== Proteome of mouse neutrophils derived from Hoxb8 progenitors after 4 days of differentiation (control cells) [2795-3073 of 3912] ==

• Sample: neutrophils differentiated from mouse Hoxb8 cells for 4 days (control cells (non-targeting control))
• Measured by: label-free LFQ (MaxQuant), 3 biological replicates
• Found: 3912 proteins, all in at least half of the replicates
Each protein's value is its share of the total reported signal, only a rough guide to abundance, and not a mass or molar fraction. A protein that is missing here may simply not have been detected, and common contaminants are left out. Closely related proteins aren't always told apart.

Scaffold attachment factor B2 (Safb2) [Q80YR5]: 22 ppm; SUN domain-containing protein 1 (Sun1) [Q9D666]: 22 ppm; Endoplasmic reticulum-Golgi intermediate compartment protein 3 (Ergic3) [Q9CQE7]: 22 ppm; Pre-mRNA-splicing factor ISY1 homolog (Isy1) [Q69ZQ2]: 22 ppm; Inactive phospholipase C-like protein 2 (Plcl2) [Q8K394]: 22 ppm; Protein regulator of cytokinesis 1 (Prc1) [Q99K43]: 22 ppm; Acyl-coenzyme A thioesterase 8 (Acot8) [P58137]: 22 ppm; Small ribosomal subunit protein mS39 (Ptcd3) [Q14C51]: 21 ppm; Transmembrane protein 160 (Tmem160) [Q9D938]: 21 ppm; Immunoglobulin-binding protein 1 (Igbp1) [Q61249]: 21 ppm; Syntaxin-16 (Stx16) [Q8BVI5]: 21 ppm.
Serine/threonine-protein kinase PRP4 homolog (Prp4k) [Q61136]: 21 ppm; Echinoderm microtubule-associated protein-like 4 (Eml4) [Q3UMY5]: 21 ppm; Chaperone Ric-8A (Ric8a) [Q3TIR3]: 21 ppm; Delta(3,5)-Delta(2,4)-dienoyl-CoA isomerase, mitochondrial (Ech1) [O35459]: 21 ppm; Peptidyl-prolyl cis-trans isomerase-like 3 (Ppil3) [Q9D6L8]: 21 ppm; EMILIN-1 (Emilin1) [Q99K41]: 21 ppm; Exportin-7 (Xpo7) [Q9EPK7]: 21 ppm; Coiled-coil domain-containing protein 93 (Ccdc93) [Q7TQK5]: 21 ppm; Torsin-2A (Tor2a) [Q8R1J9]: 21 ppm; Pumilio homolog 1 (Pum1) [Q80U78]: 21 ppm; General transcription factor IIF subunit 1 (Gtf2f1) [Q3THK3]: 21 ppm.
Prominin-1 (Prom1) [O54990]: 21 ppm; SCY1-like protein 2 (Scyl2) [Q8CFE4]: 21 ppm; Hepatocyte growth factor-regulated tyrosine kinase substrate (Hgs) [Q99LI8]: 21 ppm; UBX domain-containing protein 7 (Ubxn7) [Q6P5G6]: 21 ppm; Propionyl-CoA carboxylase alpha chain, mitochondrial (Pcca) [Q91ZA3]: 21 ppm; Docking protein 2 (Dok2) [O70469]: 21 ppm; U4/U6.U5 tri-snRNP-associated protein 1 (Sart1) [Q9Z315]: 21 ppm; Omega-amidase NIT2 (Nit2) [Q9JHW2]: 21 ppm; Translation initiation factor eIF2B subunit beta (Eif2b2) [Q99LD9]: 21 ppm; Double-strand break repair protein MRE11 (Mre11) [Q61216]: 21 ppm; E3 ubiquitin-protein ligase TRIM33 (Trim33) [Q99PP7]: 21 ppm.
CUGBP Elav-like family member 1 (Celf1) [P28659]: 21 ppm; Ergosterol biosynthetic protein 28 homolog (Erg28) [Q9ERY9]: 21 ppm; Chondroitin sulfate N-acetylgalactosaminyltransferase 2 (Csgalnact2) [Q8C1F4]: 21 ppm; Myeloid cell surface antigen CD33 (Cd33) [Q63994]: 21 ppm; Tyrosine-protein phosphatase non-receptor type substrate 1 (Sirpb1b) [Q3U390]: 21 ppm; Large ribosomal subunit protein mL49 (Mrpl49) [Q9CQ40]: 21 ppm; Vitamin K epoxide reductase complex subunit 1-like protein 1 (Vkorc1l1) [Q6TEK5]: 21 ppm; SAFB-like transcription modulator (Sltm) [Q8CH25]: 21 ppm; NHL repeat-containing protein 3 (Nhlrc3) [Q8CCH2]: 21 ppm; tRNA (guanine(6)-N(2))-methyltransferase THUMP3 (Thumpd3) [P97770]: 21 ppm; Actin-related protein 10 (Actr10) [Q9QZB7]: 21 ppm.
DISP complex protein LRCH3 (Lrch3) [Q8BVU0]: 21 ppm; Coiled-coil domain-containing protein 167 (Ccdc167) [Q9D162]: 21 ppm; NEDD8-activating enzyme E1 regulatory subunit (Nae1) [Q8VBW6]: 21 ppm; Rab3 GTPase-activating protein catalytic subunit (Rab3gap1) [Q80UJ7]: 21 ppm; Transcription elongation factor SPT6 (Supt6h) [Q62383]: 21 ppm; Cleavage stimulation factor subunit 1 (Cstf1) [Q99LC2]: 21 ppm; Pleckstrin homology domain-containing family A member 2 (Plekha2) [Q9ERS5]: 21 ppm; N-alpha-acetyltransferase 50 (Naa50) [Q6PGB6]: 21 ppm; Signal recognition particle 19 kDa protein (Srp19) [G5E8T3]: 21 ppm; Mitochondrial chaperone BCS1 (Bcs1l) [Q9CZP5]: 21 ppm; Lipid droplet-associated hydrolase (Ldah) [Q8BVA5]: 21 ppm.
L-selectin (Sell) [P18337]: 21 ppm; Ubiquitin-conjugating enzyme E2 C (Ube2c) [Q9D1C1]: 21 ppm; 7-methylguanosine phosphate-specific 5'-nucleotidase (Nt5c3b) [Q3UFY7]: 21 ppm; COMM domain-containing protein 7 (Commd7) [Q8BG94]: 21 ppm; Protein O-GlcNAcase (Oga) [Q9EQQ9]: 21 ppm; Microfibrillar-associated protein 1B (Mfap1b/Mfap1a) [C0HKD9]: 21 ppm; Rho GTPase-activating protein 26 (Arhgap26) [Q6ZQ82]: 21 ppm; Deoxyribonuclease-1-like 1 (Dnase1l1) [Q9D7J6]: 21 ppm; Histone PARylation factor 1 (Hpf1) [Q8CFE2]: 21 ppm; Plasma alpha-L-fucosidase (Fuca2) [Q99KR8]: 21 ppm; CCR4-NOT transcription complex subunit 3 (Cnot3) [Q8K0V4]: 21 ppm.
Geranylgeranyl transferase type-2 subunit alpha (Rabggta) [Q9JHK4]: 21 ppm; Large ribosomal subunit protein bL19m (Mrpl19) [Q9D338]: 21 ppm; E3 ubiquitin/ISG15 ligase TRIM25 (Trim25) [Q61510]: 20 ppm; FERM domain-containing protein 8 (Frmd8) [Q3UFK8]: 20 ppm; F-box-like/WD repeat-containing protein TBL1X (Tbl1x) [Q9QXE7]: 20 ppm; CCR4-NOT transcription complex subunit 2 (Cnot2) [Q8C5L3]: 20 ppm; Phosphatidylinositol 4-kinase alpha (Pi4ka) [E9Q3L2]: 20 ppm; NADH-cytochrome b5 reductase 1 (Cyb5r1) [Q9DB73]: 20 ppm; Torsin-1A-interacting protein 2 (Tor1aip2) [Q8BYU6]: 20 ppm; Alpha-N-acetylglucosaminidase (Naglu) [O88325]: 20 ppm; Elongin-A (Eloa) [Q8CB77]: 20 ppm.
General transcription factor 3C polypeptide 4 (Gtf3c4) [Q8BMQ2]: 20 ppm; NADH dehydrogenase [ubiquinone] iron-sulfur protein 4, mitochondrial (Ndufs4) [Q9CXZ1]: 20 ppm; Protein PRRC2C (Prrc2c) [Q3TLH4]: 20 ppm; NADH dehydrogenase [ubiquinone] 1 alpha subcomplex assembly factor 4 (Ndufaf4) [Q9D1H6]: 20 ppm; Lysophosphatidylserine lipase ABHD12 (Abhd12) [Q99LR1]: 20 ppm; Mannose-6-phosphate isomerase (Mpi) [Q924M7]: 20 ppm; Propionyl-CoA carboxylase beta chain, mitochondrial (Pccb) [Q99MN9]: 20 ppm; PCI domain-containing protein 2 (Pcid2) [Q8BFV2]: 20 ppm; Autophagy-related protein 9A (Atg9a) [Q68FE2]: 20 ppm; DENN domain containing 4A (Dennd4a) [E9Q8V6]: 20 ppm; Triokinase/FMN cyclase (Tkfc) [Q8VC30]: 20 ppm.
Aurora kinase A (Aurka) [P97477]: 20 ppm; Exocyst complex component 6 (Exoc6) [Q8R313]: 20 ppm; Retinoblastoma-binding protein 5 (Rbbp5) [Q8BX09]: 20 ppm; UPF0696 protein C11orf68 homolog (Bles03) [Q8VD62]: 20 ppm; Exocyst complex component 3 (Exoc3) [Q6KAR6]: 20 ppm; Zinc finger protein 638 (Znf638) [Q61464]: 20 ppm; Nuclear inhibitor of protein phosphatase 1 (Ppp1r8) [Q8R3G1]: 20 ppm; Peptidyl-prolyl cis-trans isomerase E (Ppie) [Q9QZH3]: 20 ppm; Neuroplastin (Nptn) [P97300]: 20 ppm; GPI-anchor transamidase component GPAA1 (Gpaa1) [Q9WTK3]: 20 ppm; Protein FAM50A (Fam50a) [Q9WV03]: 20 ppm.
Thiosulfate sulfurtransferase (Tst) [P52196]: 20 ppm; Nesprin-3 (Syne3) [Q4FZC9]: 20 ppm; Pre-mRNA-splicing regulator WTAP (Wtap) [Q9ER69]: 20 ppm; Proline-, glutamic acid- and leucine-rich protein 1 (Pelp1) [Q9DBD5]: 20 ppm; E3 ubiquitin-protein ligase BRE1A (Rnf20) [Q5DTM8]: 20 ppm; Leucine-rich repeat protein SHOC-2 (Shoc2) [O88520]: 20 ppm; Dolichyl-phosphate beta-glucosyltransferase (Alg5) [Q9DB25]: 20 ppm; GTP-binding protein (Ifi47) [Q61635]: 20 ppm; Transcriptional repressor CTCF (Ctcf) [Q61164]: 20 ppm; Nitric oxide synthase-interacting protein (Nosip) [Q9D6T0]: 20 ppm; C-X-C chemokine receptor type 4 (Cxcr4) [P70658]: 20 ppm.
Ribosome biogenesis protein BRX1 homolog (Brix1) [Q9DCA5]: 20 ppm; (3R)-3-hydroxyacyl-CoA dehydrogenase (Hsd17b8) [P50171]: 20 ppm; SH2 domain-containing protein 3C (Sh2d3c) [Q9QZS8]: 20 ppm; Nuclear distribution protein nudE-like 1 (Ndel1) [Q9ERR1]: 20 ppm; IQ motif and SEC7 domain-containing protein 1 (Iqsec1) [Q8R0S2]: 20 ppm; Polyprenal reductase (Srd5a3) [Q9WUP4]: 20 ppm; CRKD-binding protein (Trem6l) [Q6QX36]: 20 ppm; WW domain-binding protein 11 (Wbp11) [Q923D5]: 20 ppm; Conserved oligomeric Golgi complex subunit 5 (Cog5) [Q8C0L8]: 20 ppm; Zinc finger ZZ-type and EF-hand domain-containing protein 1 (Zzef1) [Q5SSH7]: 20 ppm; Small EDRK-rich factor 2 (Serf2) [P84102]: 20 ppm.
Cytosolic iron-sulfur assembly component 2B (Ciao2b) [Q9D187]: 20 ppm; BCL2/adenovirus E1B 19 kDa protein-interacting protein 3-like (Bnip3l) [Q9Z2F7]: 20 ppm; Endophilin-B2 (Sh3glb2) [Q8R3V5]: 19 ppm; E3 ubiquitin-protein ligase RNF114 (Rnf114) [Q9ET26]: 19 ppm; Structural maintenance of chromosomes protein 6 (Smc6) [Q924W5]: 19 ppm; Ubiquitin-conjugating enzyme E2 J1 (Ube2j1) [Q9JJZ4]: 19 ppm; Pre-mRNA 3'-end-processing factor FIP1 (Fip1l1) [Q9D824]: 19 ppm; Zinc finger CCCH domain-containing protein 11A (Zc3h11a) [Q6NZF1]: 19 ppm; Protein transport protein Sec16A (Sec16a) [E9QAT4]: 19 ppm; NEDD8-activating enzyme E1 catalytic subunit (Uba3) [Q8C878]: 19 ppm; Golgin subfamily A member 3 (Golga3) [P55937]: 19 ppm.
Transcription and mRNA export factor ENY2 (Eny2) [Q9JIX0]: 19 ppm; Ubiquitin domain-containing protein UBFD1 (Ubfd1) [Q78JW9]: 19 ppm; Glutamate--cysteine ligase catalytic subunit (Gclc) [P97494]: 19 ppm; Carnitine O-acetyltransferase (Crat) [P47934]: 19 ppm; CDGSH iron-sulfur domain-containing protein 1 (Cisd1) [Q91WS0]: 19 ppm; FUN14 domain-containing protein 2 (Fundc2) [Q9D6K8]: 19 ppm; THO complex subunit 1 (Thoc1) [Q8R3N6]: 19 ppm; Enhancer of mRNA-decapping protein 3 (Edc3) [Q8K2D3]: 19 ppm; High mobility group nucleosome-binding domain-containing protein 5 (Hmgn5) [Q9JL35]: 19 ppm; WD repeat and FYVE domain-containing protein 2 (Wdfy2) [Q8BUB4]: 19 ppm; Histone acetyltransferase p300 (Ep300) [B2RWS6]: 19 ppm.
Ubiquitin-like protein 5 (Ubl5) [Q9EPV8]: 19 ppm; Golgi to ER traffic protein 4 homolog (Get4) [Q9D1H7]: 19 ppm; MRG/MORF4L-binding protein (Mrgbp) [Q9DAT2]: 19 ppm; Gamma-tubulin complex component 2 (Tubgcp2) [Q921G8]: 19 ppm; Ribonuclease H2 subunit C (Rnaseh2c) [Q9CQ18]: 19 ppm; Mitogen-activated protein kinase kinase kinase kinase 4 (Map4k4) [P97820]: 19 ppm; Mitotic spindle assembly checkpoint protein MAD1 (Mad1l1) [Q9WTX8]: 19 ppm; Tyrosine-protein kinase JAK3 (Jak3) [Q62137]: 19 ppm; Glycylpeptide N-tetradecanoyltransferase 2 (Nmt2) [O70311]: 19 ppm; Glucocorticoid receptor (Nr3c1) [P06537]: 19 ppm; Large ribosomal subunit protein mL39 (Mrpl39) [Q9JKF7]: 19 ppm.
Disco-interacting protein 2 homolog B (Dip2b) [Q3UH60]: 19 ppm; Endoplasmic reticulum mannosyl-oligosaccharide 1,2-alpha-mannosidase (Man1b1) [A2AJ15]: 19 ppm; Developmentally-regulated GTP-binding protein 2 (Drg2) [Q9QXB9]: 19 ppm; Damage-control phosphatase ARMT1 (Armt1) [A6H630]: 19 ppm; Bromodomain-containing protein 7 (Brd7) [O88665]: 19 ppm; La-related protein 1 (Larp1) [Q6ZQ58]: 19 ppm; Trans-1,2-dihydrobenzene-1,2-diol dehydrogenase (Dhdh) [Q9DBB8]: 19 ppm; MORF4 family-associated protein 1 (Mrfap1) [Q9CQL7]: 19 ppm; FAS-associated factor 1 (Faf1) [P54731]: 19 ppm; Protein mono-ADP-ribosyltransferase PARP3 (Parp3) [Q3ULW8]: 19 ppm; Pterin-4-alpha-carbinolamine dehydratase 2 (Pcbd2) [Q9CZL5]: 19 ppm.
Ubiquinol-cytochrome c reductase complex assembly factor 1 (Uqcc1) [Q9CWU6]: 19 ppm; Transcriptional regulator ERG (Erg) [P81270]: 19 ppm; PSME3-interacting protein (Psme3ip1) [Q91WE2]: 19 ppm; Large ribosomal subunit protein mL44 (Mrpl44) [Q9CY73]: 19 ppm; Enoyl-CoA delta isomerase 2 (Eci2) [Q9WUR2]: 19 ppm; 45 kDa calcium-binding protein (Sdf4) [Q61112]: 19 ppm; Transcription factor E3 (Tfe3/Mitf) [Q64092]: 19 ppm; E3 ubiquitin-protein ligase DTX3L (Dtx3l) [Q3UIR3]: 19 ppm; Deaminated glutathione amidase (Nit1) [Q8VDK1]: 19 ppm; MMS19 nucleotide excision repair protein homolog (Mms19) [Q9D071]: 19 ppm; Rho GTPase-activating protein 27 (Arhgap27) [A2AB59]: 19 ppm.
Thymocyte nuclear protein 1 (Thyn1) [Q91YJ3]: 19 ppm; 5'-nucleotidase domain-containing protein 1 (Nt5dc1) [Q8C5P5]: 19 ppm; Splicing factor C9orf78 homolog (Q3TQI7): 19 ppm; Acyl-CoA 6-desaturase (Fads2) [Q9Z0R9]: 19 ppm; WASH complex subunit 1 (Washc1) [Q8VDD8]: 19 ppm; mRNA-decapping enzyme 1A (Dcp1a) [Q91YD3]: 18 ppm; Adenosine 5'-monophosphoramidase HINT2 (Hint2) [Q9D0S9]: 18 ppm; Bcl-2-like protein 11 (Bcl2l11) [O54918]: 18 ppm; STAM-binding protein (Stambp) [Q9CQ26]: 18 ppm; Maestro heat-like repeat-containing protein family member 1 (Mroh1) [E0CZ22]: 18 ppm; Alpha-1,6-mannosyl-glycoprotein 2-beta-N-acetylglucosaminyltransferase (Mgat2) [Q921V5]: 18 ppm.
Replication termination factor 2 (Rtf2) [Q99K95]: 18 ppm; Spermine synthase (Sms) [P97355]: 18 ppm; Methylsterol monooxygenase 1 (Msmo1) [Q9CRA4]: 18 ppm; Thymidylate synthase (Tyms) [P07607]: 18 ppm; Transcriptional regulator ATRX (Atrx) [Q61687]: 18 ppm; E3 ubiquitin-protein ligase ARIH1 (Arih1) [Q9Z1K5]: 18 ppm; Glutathione synthetase (Gss) [P51855]: 18 ppm; Vacuolar protein sorting-associated protein 33A (Vps33a) [Q9D2N9]: 18 ppm; Small ribosomal subunit protein mS34 (Mrps34) [Q9JIK9]: 18 ppm; Rho guanine nucleotide exchange factor 7 (Arhgef7) [Q9ES28]: 18 ppm; Spermatogenesis-defective protein 39 homolog (Vipas39) [Q8BGQ1]: 18 ppm.
Tubulin-specific chaperone D (Tbcd) [Q8BYA0]: 18 ppm; Large ribosomal subunit protein uL2m (Mrpl2) [Q9D773]: 18 ppm; Pre-mRNA-splicing factor RBM22 (Rbm22) [Q8BHS3]: 18 ppm; Ubiquitin carboxyl-terminal hydrolase 8 (Usp8) [Q80U87]: 18 ppm; NADH dehydrogenase [ubiquinone] 1 alpha subcomplex subunit 2 (Ndufa2) [Q9CQ75]: 18 ppm; Ribosome biogenesis protein BOP1 (Bop1) [P97452]: 18 ppm; General transcription factor 3C polypeptide 5 (Gtf3c5) [Q8R2T8]: 18 ppm; RNA-binding protein 26 (Rbm26) [Q6NZN0]: 18 ppm; Quinone oxidoreductase-like protein 1 (Cryzl1) [Q921W4]: 18 ppm; Charged multivesicular body protein 3 (Chmp3) [Q9CQ10]: 18 ppm; Hydroxymethylglutaryl-CoA synthase, cytoplasmic (Hmgcs1) [Q8JZK9]: 18 ppm.
Disks large-associated protein 4 (Dlgap4) [B1AZP2]: 18 ppm; TBC1 domain family member 2B (Tbc1d2b) [Q3U0J8]: 18 ppm; Solute carrier organic anion transporter family member 4A1 (Slco4a1) [Q8K078]: 18 ppm; DNA-directed RNA polymerase II subunit RPB4 (Polr2d) [Q9D7M8]: 18 ppm; Selenocysteine-specific elongation factor (Eefsec) [Q9JHW4]: 18 ppm; Large ribosomal subunit protein mL38 (Mrpl38) [Q8K2M0]: 18 ppm; RNA polymerase II subunit A C-terminal domain phosphatase (Ctdp1) [Q7TSG2]: 18 ppm; non-specific serine/threonine protein kinase (Trp53rka) [Q5U452]: 18 ppm; Kinesin-like protein KIF11 (Kif11) [Q6P9P6]: 18 ppm; SH2B adapter protein 1 (Sh2b1) [Q91ZM2]: 18 ppm; DnaJ homolog subfamily C member 1 (Dnajc1) [Q61712]: 18 ppm.
Sialate O-acetylesterase (Siae) [P70665]: 18 ppm; NADH dehydrogenase [ubiquinone] 1 alpha subcomplex subunit 12 (Ndufa12) [Q7TMF3]: 18 ppm; Poly(A) polymerase alpha (Papola) [Q61183]: 18 ppm; Stromal interaction molecule 2 (Stim2) [P83093]: 18 ppm; Serine/threonine-protein kinase RIO3 (Riok3) [Q9DBU3]: 18 ppm; F-box only protein 6 (Fbxo6) [Q9QZN4]: 18 ppm; ATP-binding cassette sub-family F member 3 (Abcf3) [Q8K268]: 18 ppm; Myotubularin-related protein 5 (Sbf1) [Q6ZPE2]: 18 ppm; Pumilio homolog 3 (Pum3) [Q8BKS9]: 18 ppm; Glycogen synthase kinase-3 alpha (Gsk3a) [Q2NL51]: 18 ppm; Exosome complex component RRP40 (Exosc3) [Q7TQK4]: 18 ppm.
Ethylmalonyl-CoA decarboxylase (Echdc1) [Q9D9V3]: 18 ppm; B-TFIID TATA-box binding protein associated factor 1 (Btaf1) [E9QAE3]: 18 ppm; DNA polymerase delta catalytic subunit (Pold1) [P52431]: 18 ppm; Chitinase domain-containing protein 1 (Chid1) [Q922Q9]: 18 ppm; Set1/Ash2 histone methyltransferase complex subunit ASH2 (Ash2l) [Q91X20]: 18 ppm; Protein OS-9 (Os9) [Q8K2C7]: 18 ppm; Sarcolemmal membrane-associated protein (Slmap) [Q3URD3]: 18 ppm; Protein EFR3 homolog A (Efr3a) [Q8BG67]: 18 ppm; Regulator of microtubule dynamics protein 3 (Rmdn3) [Q3UJU9]: 18 ppm; Proto-oncogene c-Rel (Rel) [P15307]: 18 ppm; Nuclear receptor corepressor 1 (Ncor1) [E9Q2B2]: 18 ppm.
Mini-chromosome maintenance complex-binding protein (Mcmbp) [Q8R3C0]: 18 ppm; 3-phosphoinositide-dependent protein kinase 1 (Pdpk1) [Q9Z2A0]: 18 ppm; Bifunctional UDP-N-acetylglucosamine 2-epimerase/N-acetylmannosamine kinase (Gne) [Q91WG8]: 18 ppm; Polynucleotide 5'-hydroxyl-kinase NOL9 (Nol9) [Q3TZX8]: 18 ppm; Transmembrane protein 154 (Tmem154) [Q8C4Q9]: 18 ppm; Catenin alpha-1 (Ctnna1) [P26231]: 18 ppm; N-acylneuraminate-9-phosphatase (Nanp) [Q9CPT3]: 18 ppm; tRNA-dihydrouridine(47) synthase [NAD(P)(+)]-like (Dus3l) [Q91XI1]: 18 ppm; Reactive oxygen species modulator 1 (Romo1) [P60603]: 17 ppm; 2',3'-cyclic-nucleotide 3'-phosphodiesterase (Cnp) [P16330]: 17 ppm; Charged multivesicular body protein 2b (Chmp2b) [Q8BJF9]: 17 ppm.
Pre-mRNA-splicing factor ATP-dependent RNA helicase DHX16 (Dhx16) [G3X8X0]: 17 ppm; Mitochondrial import inner membrane translocase subunit Tim29 (Timm29) [Q8BGX2]: 17 ppm; BAG family molecular chaperone regulator 5 (Bag5) [Q8CI32]: 17 ppm; Small ribosomal subunit protein uS15m (Mrps15) [Q9DC71]: 17 ppm; Transcription initiation factor IIB (Gtf2b) [P62915]: 17 ppm; Serine/threonine-protein kinase 3 (Stk3) [Q9JI10]: 17 ppm; Chromosome-associated kinesin KIF4 (Kif4) [P33174]: 17 ppm; WASH complex subunit 2 (Washc2) [Q6PGL7]: 17 ppm; Thioredoxin-like protein 4A (Txnl4a) [P83877]: 17 ppm; Large neutral amino acids transporter small subunit 1 (Slc7a5) [Q9Z127]: 17 ppm; HBS1-like protein (Hbs1l) [Q69ZS7]: 17 ppm.
Heat shock 70 kDa protein 13 (Hspa13) [Q8BM72]: 17 ppm; CDP-diacylglycerol--glycerol-3-phosphate 3-phosphatidyltransferase, mitochondrial (Pgs1) [Q8BHF7]: 17 ppm; Lysosomal acid phosphatase (Acp2) [P24638]: 17 ppm; RNA-binding protein 42 (Rbm42) [Q91V81]: 17 ppm; Peptidylprolyl isomerase domain and WD repeat-containing protein 1 (Ppwd1) [Q8CEC6]: 17 ppm; DBIRD complex subunit ZNF326 (Znf326) [O88291]: 17 ppm; Kinesin-like protein KIF15 (Kif15) [Q6P9L6]: 17 ppm; Type II inositol 1,4,5-trisphosphate 5-phosphatase (Inpp5b) [Q8K337]: 17 ppm; DCN1-like protein 5 (Dcun1d5) [Q9CXV9]: 17 ppm; Arylamine N-acetyltransferase 2 (Nat2) [P50295]: 17 ppm; RWD domain-containing protein 1 (Rwdd1) [Q9CQK7]: 17 ppm.
Serine/threonine-protein phosphatase 6 regulatory ankyrin repeat subunit A (Ankrd28) [Q505D1]: 17 ppm; Ral GTPase-activating protein subunit alpha-1 (Ralgapa1) [Q6GYP7]: 17 ppm; Large ribosomal subunit protein uL23m (Mrpl23) [O35972]: 17 ppm; Mothers against decapentaplegic homolog 2 (Smad2) [Q62432]: 17 ppm.